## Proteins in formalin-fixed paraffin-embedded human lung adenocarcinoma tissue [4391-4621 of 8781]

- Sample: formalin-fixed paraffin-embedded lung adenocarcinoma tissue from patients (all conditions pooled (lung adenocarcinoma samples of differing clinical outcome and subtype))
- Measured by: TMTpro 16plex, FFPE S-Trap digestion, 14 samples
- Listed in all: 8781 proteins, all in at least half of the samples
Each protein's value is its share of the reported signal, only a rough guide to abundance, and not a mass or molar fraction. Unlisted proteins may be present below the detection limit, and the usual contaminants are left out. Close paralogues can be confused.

| Gene name | Accession | Protein | Amount (ppm) |
| --- | --- | --- | --- |
| CASP3 | P42574 | Caspase-3 | 25 |
| KIF1C | O43896 | Kinesin-like protein KIF1C | 25 |
| NOL3 | O60936 | Nucleolar protein 3 | 25 |
| MAN1A1 | P33908 | Mannosyl-oligosaccharide 1,2-alpha-mannosidase IA | 25 |
| SCAMP4 | Q969E2 | Secretory carrier-associated membrane protein 4 | 25 |
| MRPL32 | Q9BYC8 | Large ribosomal subunit protein bL32m | 25 |
| SIPA1L3 | O60292 | Signal-induced proliferation-associated 1-like protein 3 | 25 |
| AKR1C1 | Q04828 | Aldo-keto reductase family 1 member C1 | 25 |
| PALS1 | Q8N3R9 | Protein PALS1 | 25 |
| TAGLN3 | Q9UI15 | Transgelin-3 | 25 |
| ERCC2 | P18074 | General transcription and DNA repair factor IIH helicase subunit XPD | 25 |
| HAPLN3 | Q96S86 | Hyaluronan and proteoglycan link protein 3 | 25 |
| WDFY4 | Q6ZS81 | WD repeat- and FYVE domain-containing protein 4 | 25 |
| NDUFAF3 | Q9BU61 | NADH dehydrogenase [ubiquinone] 1 alpha subcomplex assembly factor 3 | 25 |
| KIF3B | O15066 | Kinesin-like protein KIF3B | 25 |
| SMYD3 | Q9H7B4 | Histone-lysine N-methyltransferase SMYD3 | 25 |
| FASTKD2 | Q9NYY8 | FAST kinase domain-containing protein 2, mitochondrial | 25 |
| CALD1 | Q05682 | Caldesmon | 25 |
| RRP15 | Q9Y3B9 | RRP15-like protein | 24 |
| SET | Q01105 | Protein SET | 24 |
| MORF4L2 | Q15014 | Mortality factor 4-like protein 2 | 24 |
| MAN2B2 | Q9Y2E5 | Epididymis-specific alpha-mannosidase | 24 |
| PLEKHA6 | Q9Y2H5 | Pleckstrin homology domain-containing family A member 6 | 24 |
| ZFYVE19 | Q96K21 | Abscission/NoCut checkpoint regulator | 24 |
| VPS41 | P49754 | Vacuolar protein sorting-associated protein 41 homolog | 24 |
| LRP2 | P98164 | Low-density lipoprotein receptor-related protein 2 | 24 |
| AGPAT5 | Q9NUQ2 | 1-acyl-sn-glycerol-3-phosphate acyltransferase epsilon | 24 |
| PSMG1 | O95456 | Proteasome assembly chaperone 1 | 24 |
| COL7A1 | Q02388 | Collagen alpha-1(VII) chain | 24 |
| NDUFB11 | Q9NX14 | NADH dehydrogenase [ubiquinone] 1 beta subcomplex subunit 11, mitochondrial | 24 |
| ARHGAP26 | Q9UNA1 | Rho GTPase-activating protein 26 | 24 |
| PGLYRP1 | O75594 | Peptidoglycan recognition protein 1 | 24 |
| BCAS3 | Q9H6U6 | BCAS3 microtubule associated cell migration factor | 24 |
| PHYHD1 | Q5SRE7 | Phytanoyl-CoA dioxygenase domain-containing protein 1 | 24 |
| DDB2 | Q92466 | DNA damage-binding protein 2 | 24 |
| SMYD5 | Q6GMV2 | Protein-lysine N-trimethyltransferase SMYD5 | 24 |
| PRKCI | P41743 | Protein kinase C iota type | 24 |
| FARP2 | O94887 | FERM, ARHGEF and pleckstrin domain-containing protein 2 | 24 |
| CRELD2 | Q6UXH1 | Protein disulfide isomerase CRELD2 | 24 |
| L3HYPDH | Q96EM0 | Trans-3-hydroxy-L-proline dehydratase | 24 |
| TCF25 | Q9BQ70 | Ribosome quality control complex subunit TCF25 | 24 |
| ADIRF | Q15847 | Adipogenesis regulatory factor | 24 |
| NOL10 | Q9BSC4 | Nucleolar protein 10 | 24 |
| TRMT1 | Q9NXH9 | tRNA (guanine(26)-N(2))-dimethyltransferase | 24 |
| CDKN1B | P46527 | Cyclin-dependent kinase inhibitor 1B | 24 |
| RAB24 | Q969Q5 | Ras-related protein Rab-24 | 24 |
| ENO3 | P13929 | Beta-enolase | 24 |
| MLH1 | P40692 | DNA mismatch repair protein Mlh1 | 24 |
| ACAP1 | Q15027 | Arf-GAP with coiled-coil, ANK repeat and PH domain-containing protein 1 | 24 |
| CD81 | P60033 | CD81 antigen | 24 |
| UBE2Q1 | Q7Z7E8 | Ubiquitin-conjugating enzyme E2 Q1 | 24 |
| MRPS14 | O60783 | Small ribosomal subunit protein uS14m | 24 |
| GIMAP8 | Q8ND71 | GTPase IMAP family member 8 | 24 |
| NAA30 | Q147X3 | N-alpha-acetyltransferase 30 | 24 |
| KRAS | P01116 | GTPase KRas | 24 |
| CHD3 | Q12873 | Chromodomain-helicase-DNA-binding protein 3 | 24 |
| NDUFAB1 | O14561 | Acyl carrier protein, mitochondrial | 24 |
| YME1L1 | Q96TA2 | ATP-dependent zinc metalloprotease YME1L1 | 24 |
| BORCS6 | Q96GS4 | BLOC-1-related complex subunit 6 | 24 |
| TRIM11 | Q96F44 | E3 ubiquitin-protein ligase TRIM11 | 24 |
| STK11IP | Q8N1F8 | Serine/threonine-protein kinase 11-interacting protein | 24 |
| UBE2E1 | P51965 | Ubiquitin-conjugating enzyme E2 E1 | 24 |
| TRIM3 | O75382 | Tripartite motif-containing protein 3 | 24 |
| ABRACL | Q9P1F3 | Costars family protein ABRACL | 24 |
| ARHGEF5 | Q12774 | Rho guanine nucleotide exchange factor 5 | 24 |
| MRPS33 | Q9Y291 | Small ribosomal subunit protein mS33 | 24 |
| GSTA4 | O15217 | Glutathione S-transferase A4 | 24 |
| DIAPH2 | O60879 | Protein diaphanous homolog 2 | 24 |
| DMXL1 | Q9Y485 | DmX-like protein 1 | 24 |
| DIP2A | Q14689 | Disco-interacting protein 2 homolog A | 24 |
| MINPP1 | Q9UNW1 | Multiple inositol polyphosphate phosphatase 1 | 24 |
| C16orf89 | Q6UX73 | UPF0764 protein C16orf89 | 24 |
| ZDHHC5 | Q9C0B5 | Palmitoyltransferase ZDHHC5 | 24 |
| DCTPP1 | Q9H773 | dCTP pyrophosphatase 1 | 24 |
| SKAP2 | O75563 | Src kinase-associated phosphoprotein 2 | 24 |
| TSEN34 | Q9BSV6 | tRNA-splicing endonuclease subunit Sen34 | 24 |
| ATG2B | Q96BY7 | Autophagy-related protein 2 homolog B | 24 |
| NCAPH | Q15003 | Condensin complex subunit 2 | 24 |
| AKAP17A | Q02040 | A-kinase anchor protein 17A | 24 |
| BSCL2 | Q96G97 | Seipin | 24 |
| ARHGEF11 | O15085 | Rho guanine nucleotide exchange factor 11 | 24 |
| PTPN9 | P43378 | Tyrosine-protein phosphatase non-receptor type 9 | 24 |
| F5 | P12259 | Coagulation factor V | 24 |
| INTS9 | Q9NV88 | Integrator complex subunit 9 | 24 |
| PALD1 | Q9ULE6 | Paladin | 24 |
| PPBP | P02775 | Platelet basic protein | 24 |
| RHBDF2 | Q6PJF5 | Inactive rhomboid protein 2 | 24 |
| CNPY4 | Q8N129 | Protein canopy homolog 4 | 24 |
| ATG9A | Q7Z3C6 | Autophagy-related protein 9A | 24 |
| GZMK | P49863 | Granzyme K | 24 |
| GTF2E1 | P29083 | General transcription factor IIE subunit 1 | 24 |
| SMC5 | Q8IY18 | Structural maintenance of chromosomes protein 5 | 24 |
| COQ9 | O75208 | Ubiquinone biosynthesis protein COQ9, mitochondrial | 24 |
| PPP2R1B | P30154 | Serine/threonine-protein phosphatase 2A 65 kDa regulatory subunit A beta isoform | 24 |
| RNF31 | Q96EP0 | E3 ubiquitin-protein ligase RNF31 | 24 |
| VAMP2 | P63027 | Vesicle-associated membrane protein 2 | 23 |
| ARMC6 | Q6NXE6 | Armadillo repeat-containing protein 6 | 23 |
| CDC40 | O60508 | Pre-mRNA-processing factor 17 | 23 |
| PCP4L1 | A6NKN8 | Purkinje cell protein 4-like protein 1 | 23 |
| COX15 | Q7KZN9 | Heme A synthase COX15 | 23 |
| HTRA3 | P83110 | Serine protease HTRA3 | 23 |
| UHRF1 | Q96T88 | E3 ubiquitin-protein ligase UHRF1 | 23 |
| CDK2 | P24941 | Cyclin-dependent kinase 2 | 23 |
| FAM32A | Q9Y421 | Protein FAM32A | 23 |
| HYI | Q5T013 | Putative hydroxypyruvate isomerase | 23 |
| GAL3ST4 | Q96RP7 | Galactose-3-O-sulfotransferase 4 | 23 |
| TTC13 | Q8NBP0 | Tetratricopeptide repeat protein 13 | 23 |
| TRIOBP | Q9H2D6 | TRIO and F-actin-binding protein | 23 |
| RIOX2 | Q8IUF8 | Ribosomal oxygenase 2 | 23 |
| FGL1 | Q08830 | Fibrinogen-like protein 1 | 23 |
| ATG4B | Q9Y4P1 | Cysteine protease ATG4B | 23 |
| CD40 | P25942 | Tumor necrosis factor receptor superfamily member 5 | 23 |
| UTP11 | Q9Y3A2 | Probable U3 small nucleolar RNA-associated protein 11 | 23 |
| SLC25A15 | Q9Y619 | Mitochondrial ornithine transporter 1 | 23 |
| COMMD2 | Q86X83 | COMM domain-containing protein 2 | 23 |
| PSMG2 | Q969U7 | Proteasome assembly chaperone 2 | 23 |
| ACOX2 | Q99424 | Peroxisomal acyl-coenzyme A oxidase 2 | 23 |
| CBS | P35520 | Cystathionine beta-synthase | 23 |
| QPCT | Q16769 | Glutaminyl-peptide cyclotransferase | 23 |
| STK26 | Q9P289 | Serine/threonine-protein kinase 26 | 23 |
| ELAPOR1 | Q6UXG2 | Endosome/lysosome-associated apoptosis and autophagy regulator 1 | 23 |
| KHDRBS2 | Q5VWX1 | KH domain-containing, RNA-binding, signal transduction-associated protein 2 | 23 |
| MED20 | Q9H944 | Mediator of RNA polymerase II transcription subunit 20 | 23 |
| CEACAM8 | P31997 | Cell adhesion molecule CEACAM8 | 23 |
| FBXL8 | Q96CD0 | F-box/LRR-repeat protein 8 | 23 |
| RNASEL | Q05823 | 2-5A-dependent ribonuclease | 23 |
| HECTD4 | Q9Y4D8 | Probable E3 ubiquitin-protein ligase HECTD4 | 23 |
| PTGES | O14684 | Prostaglandin E synthase | 23 |
| RRAGC | Q9HB90 | Ras-related GTP-binding protein C | 23 |
| PON1 | P27169 | Serum paraoxonase/arylesterase 1 | 23 |
| ZNF706 | Q9Y5V0 | Zinc finger protein 706 | 23 |
| SRCAP | Q6ZRS2 | Helicase SRCAP | 23 |
| SMTN | P53814 | Smoothelin | 23 |
| PNISR | Q8TF01 | Arginine/serine-rich protein PNISR | 23 |
| USP4 | Q13107 | Ubiquitin carboxyl-terminal hydrolase 4 | 23 |
| SUDS3 | Q9H7L9 | Sin3 histone deacetylase corepressor complex component SDS3 | 23 |
| TMEM179B | Q7Z7N9 | Transmembrane protein 179B | 23 |
| VTI1A | Q96AJ9 | Vesicle transport through interaction with t-SNAREs homolog 1A | 23 |
| IGLV2-8 | P01709 | Immunoglobulin lambda variable 2-8 | 23 |
| PPP1R3D | O95685 | Protein phosphatase 1 regulatory subunit 3D | 23 |
| GATB | O75879 | Glutamyl-tRNA(Gln) amidotransferase subunit B, mitochondrial | 23 |
| HDAC3 | O15379 | Histone deacetylase 3 | 23 |
| RGS19 | P49795 | Regulator of G-protein signaling 19 | 23 |
| ZNF148 | Q9UQR1 | Zinc finger protein 148 | 23 |
| TGFB1I1 | O43294 | Transforming growth factor beta-1-induced transcript 1 protein | 23 |
| DTNBP1 | Q96EV8 | Dysbindin | 23 |
| TNR | Q92752 | Tenascin-R | 23 |
| TRIM4 | Q9C037 | E3 ubiquitin-protein ligase TRIM4 | 23 |
| ATP8B1 | O43520 | Phospholipid-transporting ATPase IC | 23 |
| MRPL53 | Q96EL3 | Large ribosomal subunit protein mL53 | 23 |
| PSME3IP1 | Q9GZU8 | PSME3-interacting protein | 23 |
| CHPF2 | Q9P2E5 | Chondroitin sulfate glucuronyltransferase | 23 |
| FAAH | O00519 | Fatty-acid amide hydrolase 1 | 23 |
| TUBA8 | Q9NY65 | Tubulin alpha-8 chain | 23 |
| BAG1 | Q99933 | BAG family molecular chaperone regulator 1 | 23 |
| GPATCH8 | Q9UKJ3 | G patch domain-containing protein 8 | 23 |
| AATF | Q9NY61 | Protein AATF | 23 |
| MRPS17 | Q9Y2R5 | Small ribosomal subunit protein uS17m | 23 |
| IMUP | Q9GZP8 | Immortalization up-regulated protein | 23 |
| OSBPL2 | Q9H1P3 | Oxysterol-binding protein-related protein 2 | 23 |
| POLR2G | P62487 | DNA-directed RNA polymerase II subunit RPB7 | 23 |
| CNBP | P62633 | CCHC-type zinc finger nucleic acid binding protein | 23 |
| MAP4K4 | O95819 | Mitogen-activated protein kinase kinase kinase kinase 4 | 23 |
| ERCC3 | P19447 | General transcription and DNA repair factor IIH helicase/translocase subunit XPB | 23 |
| CSNK1D | P48730 | Casein kinase I isoform delta | 23 |
| SCRN2 | Q96FV2 | Secernin-2 | 23 |
| D2HGDH | Q8N465 | D-2-hydroxyglutarate dehydrogenase, mitochondrial | 23 |
| MON1B | Q7L1V2 | Vacuolar fusion protein MON1 homolog B | 23 |
| BRD2 | P25440 | Bromodomain-containing protein 2 | 23 |
| OSBPL3 | Q9H4L5 | Oxysterol-binding protein-related protein 3 | 23 |
| ATG5 | Q9H1Y0 | Autophagy protein 5 | 23 |
| THUMPD3 | Q9BV44 | tRNA (guanine(6)-N(2))-methyltransferase THUMP3 | 23 |
| MCRIP1 | C9JLW8 | Mapk-regulated corepressor-interacting protein 1 | 23 |
| HIKESHI | Q53FT3 | Protein Hikeshi | 23 |
| KDM3A | Q9Y4C1 | Lysine-specific demethylase 3A | 23 |
| EXOSC3 | Q9NQT5 | Exosome complex component RRP40 | 23 |
| CTH | P32929 | Cystathionine gamma-lyase | 23 |
| PML | P29590 | Protein PML | 23 |
| RTN1 | Q16799 | Reticulon-1 | 23 |
| NCKIPSD | Q9NZQ3 | NCK-interacting protein with SH3 domain | 22 |
| PLAU | P00749 | Urokinase-type plasminogen activator | 22 |
| IRAG2 | Q12912 | Inositol 1,4,5-triphosphate receptor associated 2 | 22 |
| YTHDC2 | Q9H6S0 | 3'-5' RNA helicase YTHDC2 | 22 |
| ITPK1 | Q13572 | Inositol-tetrakisphosphate 1-kinase | 22 |
| LILRB2 | Q8N423 | Leukocyte immunoglobulin-like receptor subfamily B member 2 | 22 |
| CARNS1 | A5YM72 | Carnosine synthase 1 | 22 |
| ASAP1 | Q9ULH1 | Arf-GAP with SH3 domain, ANK repeat and PH domain-containing protein 1 | 22 |
| GDPGP1 | Q6ZNW5 | GDP-D-glucose phosphorylase 1 | 22 |
| RIPOR1 | Q6ZS17 | Rho family-interacting cell polarization regulator 1 | 22 |
| DLG3 | Q92796 | Disks large homolog 3 | 22 |
| EFEMP1 | Q12805 | EGF-containing fibulin-like extracellular matrix protein 1 | 22 |
| TRMT11 | Q7Z4G4 | tRNA (guanine(10)-N(2))-methyltransferase TRMT11 | 22 |
| RCL1 | Q9Y2P8 | RNA 3'-terminal phosphate cyclase-like protein | 22 |
| CEMIP | Q8WUJ3 | Cell migration-inducing and hyaluronan-binding protein | 22 |
| ALG9 | Q9H6U8 | Alpha-1,2-mannosyltransferase ALG9 | 22 |
| NAPB | Q9H115 | Beta-soluble NSF attachment protein | 22 |
| MVB12A | Q96EY5 | Multivesicular body subunit 12A | 22 |
| DCP1A | Q9NPI6 | mRNA-decapping enzyme 1A | 22 |
| HABP4 | Q5JVS0 | Intracellular hyaluronan-binding protein 4 | 22 |
| B3GALT6 | Q96L58 | Beta-1,3-galactosyltransferase 6 | 22 |
| PPP6R2 | O75170 | Serine/threonine-protein phosphatase 6 regulatory subunit 2 | 22 |
| USP28 | Q96RU2 | Ubiquitin carboxyl-terminal hydrolase 28 | 22 |
| ICA1 | Q05084 | Islet cell autoantigen 1 | 22 |
| ATP6V0A2 | Q9Y487 | V-type proton ATPase 116 kDa subunit a 2 | 22 |
| AQP4 | P55087 | Aquaporin-4 | 22 |
| PON3 | Q15166 | Serum paraoxonase/lactonase 3 | 22 |
| BOD1L1 | Q8NFC6 | Biorientation of chromosomes in cell division protein 1-like 1 | 22 |
| ARFRP1 | Q13795 | ADP-ribosylation factor-related protein 1 | 22 |
| EI24 | O14681 | Etoposide-induced protein 2.4 homolog | 22 |
| UEVLD | Q8IX04 | Ubiquitin-conjugating enzyme E2 variant 3 | 22 |
| PIGG | Q5H8A4 | GPI ethanolamine phosphate transferase 2, catalytic subunit | 22 |
| LAMC3 | Q9Y6N6 | Laminin subunit gamma-3 | 22 |
| GNPDA2 | Q8TDQ7 | Glucosamine-6-phosphate deaminase 2 | 22 |
| RRP8 | O43159 | Ribosomal RNA-processing protein 8 | 22 |
| CHCHD6 | Q9BRQ6 | MICOS complex subunit MIC25 | 22 |
| ATE1 | O95260 | Arginyl-tRNA--protein transferase 1 | 22 |
| CD151 | P48509 | CD151 antigen | 22 |
| CAMK1D | Q8IU85 | Calcium/calmodulin-dependent protein kinase type 1D | 22 |
| PAXBP1 | Q9Y5B6 | PAX3- and PAX7-binding protein 1 | 22 |
| HNRNPK | P61978 | Heterogeneous nuclear ribonucleoprotein K | 22 |
| UBAP1 | Q9NZ09 | Ubiquitin-associated protein 1 | 22 |
| C17orf75 | Q9HAS0 | Protein Njmu-R1 | 22 |
| SMIM20 | Q8N5G0 | Small integral membrane protein 20 | 22 |
| IREB2 | P48200 | Iron-responsive element-binding protein 2 | 22 |
| HERC2 | O95714 | E3 ubiquitin-protein ligase HERC2 | 22 |
| OARD1 | Q9Y530 | ADP-ribose glycohydrolase OARD1 | 22 |
| SDE2 | Q6IQ49 | Splicing regulator SDE2 | 22 |
| PTPMT1 | Q8WUK0 | Phosphatidylglycerophosphatase and protein-tyrosine phosphatase 1 | 22 |
| UBAP2 | Q5T6F2 | Ubiquitin-associated protein 2 | 22 |
| NME6 | O75414 | Nucleoside diphosphate kinase 6 | 22 |
| OLFML1 | Q6UWY5 | Olfactomedin-like protein 1 | 22 |